NOG1 – Nucleolar GTP-binding protein 1 in Saccharomyces cerevisiae

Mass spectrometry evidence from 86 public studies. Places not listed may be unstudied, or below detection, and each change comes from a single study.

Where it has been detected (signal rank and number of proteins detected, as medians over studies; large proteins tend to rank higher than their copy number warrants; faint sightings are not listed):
- cultured cells; #570 of 3200 (75 studies, middle half 430 to 880)
- meiotic cells; #1400 of 2600 (1 study)
- colonies; #1700 of 2500 (1 study)

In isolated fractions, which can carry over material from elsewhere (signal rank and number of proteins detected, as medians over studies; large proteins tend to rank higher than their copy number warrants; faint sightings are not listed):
- cultured cells, ribosomes; #100 of 1900 (1 study)
- cultured cells, carbonate-washed membranes; #150 of 2900 (1 study)
- cultured cells, pellet fraction (high molecular weight complexes); #100 of 830 (1 study)
- cultured cells, insoluble fraction; #200 of 3000 (2 studies, 180 to 220)
- cultured cells, 78,000 g pellet; #200 of 2800 (1 study)
- cultured cells, crude membranes; #260 of 3500 (1 study)
- cultured cells, chromatin; #330 of 4300 (2 studies, 290 to 370)
- cultured cells, size-exclusion fraction 5 (high molecular weight); #130 of 610 (1 study)
- cultured cells, size-exclusion fraction 6 (high molecular weight); #120 of 580 (1 study)
- cultured cells, nucleus; #350 of 3400 (2 studies, 79 to 620)
- cultured cells, 24,000 g pellet; #360 of 3400 (1 study)
- cultured cells, heavy polysome fraction F5; #190 of 680 (1 study)
- cultured cells, monosome fraction F1; #240 of 1000 (1 study)
- cultured cells, polysome fraction F3; #220 of 840 (1 study)
- cultured cells, polysome fraction F4; #220 of 810 (1 study)
- cultured cells, ER membranes, Rtn1 immunoisolation; #320 of 1600 (1 study)
- cultured cells, ER membranes, Elo3 immunoisolation; #410 of 2100 (1 study)
- cultured cells, 12,000 g pellet; #570 of 3600 (1 study)
- cultured cells, cytosol; #490 of 2600 (1 study)
- cultured cells, 1,000 g pellet; #620 of 3900 (1 study)
- cultured cells, soluble fraction; #530 of 2700 (2 studies, 480 to 580)
- cultured cells, 6,000 g pellet; #660 of 4000 (1 study)
- cultured cells, 3,000 g pellet; #770 of 3900 (1 study)
- cultured cells, vacuolar membrane; #720 of 2600 (1 study)

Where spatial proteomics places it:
- nucleus; yeast cells

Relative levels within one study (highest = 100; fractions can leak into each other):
- fractions of cultured cells: ER membranes, Rtn1 immunoisolation 100, carbonate-washed membranes 92, crude membranes 64, whole 30
- fractions of cultured cells: 100 kDa filter retentate 100, 30 kDa filter retentate 28, 50 kDa filter retentate 22
- fractions of cultured cells: 78,000 g pellet 100, 24,000 g pellet 37, 1,000 g pellet 31, cytosol 29, down to 12,000 g pellet 25

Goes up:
- 30 min recovery vs YPE growth, wild type, in Saccharomyces cerevisiae cells: 2-fold (n=3)
- 2 h recovery vs YPE growth, wild type, in Saccharomyces cerevisiae cells: 2.9-fold (n=3)
- GC7 vs no GC7, both in spe1 deletion under 6 h nitrogen starvation, in Saccharomyces cerevisiae BY4741 yeast cells: 1.5-fold (n=4)

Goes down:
- tunicamycin (4 h) vs untreated, in wild-type Saccharomyces cerevisiae cells grown in SCD medium: 3-fold (n=4)
- tunicamycin (4 h) vs untreated, in rpn4 deletion cells, in wild-type Saccharomyces cerevisiae cells grown in SCD medium: 2.8-fold (n=4)
- 42 °C for 30 min vs 25 °C, in soluble fraction of Saccharomyces cerevisiae cultures: 4.6-fold (n=6)
- 42 °C for 30 min then recovery at 25 °C vs 25 °C, in soluble fraction of Saccharomyces cerevisiae cultures: 2.5-fold (n=3)
- 46 °C for 10 min vs 25 °C, in soluble fraction of Saccharomyces cerevisiae cultures: 6.3-fold (n=3)
- 46 °C for 30 min vs 25 °C, in soluble fraction of Saccharomyces cerevisiae cultures: 9.8-fold (n=3)
- nitrogen limitation (C/N 30) vs carbon limitation, in Saccharomyces cerevisiae chemostat cultures at dilution rate 0.2 per hour: 1.3-fold (n=2)
- nitrogen limitation (C/N 50) vs carbon limitation, in Saccharomyces cerevisiae chemostat cultures at dilution rate 0.2 per hour: 1.5-fold (n=2)
- NatB catalytic subunit (naa20) knockout vs wild type, both in synthetic complete medium at 30 °C, in BY4741 yeast cells: 2-fold (n=4)
- heat stress 37 °C for 30 min vs 25 °C, both with bortezomib, in Saccharomyces cerevisiae cells in culture, treated with bortezomib: 1.7-fold (n=3)
- 42 °C for 60 min vs 25 °C, wild type, in Saccharomyces cerevisiae cells: 2-fold (n=3)
- 37 °C for 60 min vs 25 °C, Hsf1-depleted Msn2/4-deleted cells, in Saccharomyces cerevisiae cells: 1.7-fold (n=3)
- 42 °C for 60 min vs 25 °C, Hsf1-depleted Msn2/4-deleted cells, in Saccharomyces cerevisiae cells: 2.3-fold (n=3)
- 42 °C for 30 min vs 25 °C, Hsf1-depleted Msn2/4-deleted cells, in Saccharomyces cerevisiae anchor-away strain cells: 2-fold (n=3)
- Hsf1 depletion with Msn2/Msn4 deletion vs control strain, at 42 °C for 30 min, in Saccharomyces cerevisiae anchor-away strain cells: 1.6-fold (n=3)
- 8 mM DTT (2 h) vs untreated, in whole-cell homogenate of Saccharomyces cerevisiae (strain SSY122) cells grown in SCD medium: 2.2-fold (n=3)
- 2 ug/ml tunicamycin (3 h) vs untreated, in whole-cell homogenate of Saccharomyces cerevisiae (strain SSY122) cells grown in SCD medium: 2.2-fold (n=3)
- ethanol vs glucose as carbon source, wild type, in Saccharomyces cerevisiae cells: 2.9-fold (n=4)
- 37 °C vs 23 °C in wild type, in mitochondria isolated from Saccharomyces cerevisiae YPH499 cells: 1.6-fold (n=4)

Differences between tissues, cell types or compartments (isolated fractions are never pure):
- pellet vs supernatant fraction, unstressed, in high-speed sedimentation fractions of cross-linked lysate of Saccharomyces cerevisiae cells expressing Myc-tagged Tpk3: 8.2-fold higher (n=3)
- Rtn1-isolated ER membranes vs whole cell lysate, in Saccharomyces cerevisiae cells expressing Rtn1 bait grown in SCD complete medium: 1.4-fold higher (n=3)